== 10-formyltetrahydrofolate dehydrogenase (APZ42_020866), Daphnia magna ==

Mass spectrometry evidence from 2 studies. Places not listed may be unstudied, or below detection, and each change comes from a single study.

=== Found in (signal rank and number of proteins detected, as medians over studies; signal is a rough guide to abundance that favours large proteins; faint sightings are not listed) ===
• whole organism	#120 of 2300 (1 study)
• whole body	#340 of 4400 (1 study)
• gut	#430 of 5000 (1 study)